# CDDO-Me versus untreated parental human SH-SY5Y neuroblastoma cells: targeted NRF2-pathway panel

Parental SH-SY5Y neuroblastoma cells, a common neuronal model, were treated with CDDO-Me or left untreated. CDDO-Me (bardoxolone methyl) modifies cysteines on KEAP1, stabilizing the transcription factor NRF2 and switching on antioxidant genes. Proteins were measured with a targeted mass spectrometry panel using heavy-isotope peptide standards.

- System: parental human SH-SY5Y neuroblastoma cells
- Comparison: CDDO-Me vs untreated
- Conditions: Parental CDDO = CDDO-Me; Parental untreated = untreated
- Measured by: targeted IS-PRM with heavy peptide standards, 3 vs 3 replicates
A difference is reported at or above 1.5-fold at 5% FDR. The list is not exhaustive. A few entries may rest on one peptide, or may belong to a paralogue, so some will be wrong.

Of 64 proteins tested, 9 were higher and none lower in “Parental CDDO” than in “Parental untreated”.

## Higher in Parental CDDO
Gene	Protein name	Fold change	Replicates agreeing
HMOX1	Heme oxygenase 1	20x	3/3
SLC7A11	Cystine/glutamate transporter	2.7x	3/3
NQO1	NAD(P)H dehydrogenase [quinone] 1	2.5x	3/3
GCLM	Glutamate--cysteine ligase regulatory subunit	2.3x	3/3
SRXN1	Sulfiredoxin-1	2x	3/3
DNAJB4	DnaJ homolog subfamily B member 4	1.7x	3/3
SQSTM1	Sequestosome-1	1.7x	3/3
BACH1	Transcription regulator protein BACH1	1.6x	3/3
ABCB6	ATP-binding cassette sub-family B member 6	1.6x	3/3

All of the changes are increases and fit NRF2 activation. Heme oxygenase 1 rises about twentyfold, and SLC7A11, NQO1, GCLM and sulfiredoxin follow. BACH1, the heme-regulated repressor of HMOX1, and the porphyrin transporter ABCB6 also rise, pointing to heme handling.